OPG131 DNA-directed RNA polymerase 19 kDa subunit in Vaccinia virus

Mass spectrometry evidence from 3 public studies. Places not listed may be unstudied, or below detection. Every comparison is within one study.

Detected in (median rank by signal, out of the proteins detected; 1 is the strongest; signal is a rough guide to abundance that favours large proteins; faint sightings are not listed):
• THP-1 macrophages (Homo sapiens with Vaccinia virus); no. 2800 of 7200 (1 study)
• HFFF-TERT fibroblasts (Homo sapiens with Vaccinia virus); no. 3100 of 6500 (2 studies, 2900 to 3200)

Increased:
• human HFFF-TERT fibroblasts; vaccinia virus 4 h vs 18 h mock: 2.7-fold (n=3)
• human HFFF-TERT fibroblasts; vaccinia virus 6 h vs 18 h mock: 6.5-fold (n=3)
• human HFFF-TERT fibroblasts; vaccinia virus 8 h vs 18 h mock: 11-fold (n=3)
• human HFFF-TERT fibroblasts; vaccinia virus 12 h vs 18 h mock: 15-fold (n=3); this study has 4 more such comparisons
• human HFFF-TERT telomerase-immortalised foreskin fibroblasts; MVA infection (4 h) vs mock-infected: 6.6-fold (n=2)
• human HFFF-TERT telomerase-immortalised foreskin fibroblasts; MVA infection (8 h) vs mock-infected: 7.5-fold (n=2)
• human HFFF-TERT telomerase-immortalised foreskin fibroblasts; MVA infection (12 h) vs mock-infected: 8.7-fold (n=2)
• human HFFF-TERT telomerase-immortalised foreskin fibroblasts; MVA infection (18 h) vs mock-infected: 9.4-fold (n=2)
• human HFFF-TERT telomerase-immortalised foreskin fibroblasts; MVA infection with cytosine arabinoside (18 h) vs mock-infected: 9.9-fold (n=2)
• human PANC-1 pancreatic carcinoma cells; vvDD-IL15 vaccinia virus infection vs mock: 8.1-fold (n=4)
• human PANC-1 pancreatic carcinoma cells; vvDD-IL2 vaccinia virus infection vs mock: 5.2-fold (n=4)
• PMA-differentiated human THP-1 macrophages; MVA infection (4 h) vs mock-infected (4 h): 38-fold (n=2)
• PMA-differentiated human THP-1 macrophages; MVA infection (12 h) vs mock-infected (12 h): 69-fold (n=2)
• PMA-differentiated human THP-1 macrophages; MVA infection with cytosine arabinoside (12 h) vs mock-infected (12 h): 62-fold (n=2)

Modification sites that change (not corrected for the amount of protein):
• S47 phosphorylation (P68611): human PANC-1 pancreatic carcinoma cells; vvDD-IL2 vaccinia virus infection vs mock: 2.2-fold higher (n=4)
• S49 phosphorylation (P68611): human PANC-1 pancreatic carcinoma cells; vvDD-IL2 vaccinia virus infection vs mock: 2.6-fold higher (n=4)
• S57 phosphorylation (P68611): human PANC-1 pancreatic carcinoma cells; vvDD-IL2 vaccinia virus infection vs mock: 2.1-fold higher (n=4)
• T50 phosphorylation (P68611): human PANC-1 pancreatic carcinoma cells; vvDD-IL2 vaccinia virus infection vs mock: 3.1-fold higher (n=4)